## Gallus gallus Dihydrolipoamide acetyltransferase component of pyruvate dehydrogenase complex (DBT) [A0A1D5PWD8]

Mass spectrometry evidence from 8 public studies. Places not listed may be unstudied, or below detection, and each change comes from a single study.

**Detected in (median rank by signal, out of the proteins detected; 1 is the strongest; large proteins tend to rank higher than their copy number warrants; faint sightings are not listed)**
* liver [#680 of 3300 (2 studies, 580 to 780)]
* DT40 cells [#1600 of 6100 (1 study)]
* midbrain [#1500 of 5800 (1 study)]
* bursa of Fabricius (Gallus gallus with Reticuloendotheliosis virus) [#1800 of 5600 (1 study)]
* brain [#2200 of 6300 (1 study)]
* chondrogenic micromass culture [#2900 of 5900 (1 study)]

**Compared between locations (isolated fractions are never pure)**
* migrasomes (trypsin) vs cell body — Gallus gallus embryo cells — 1.9-fold higher (n=2)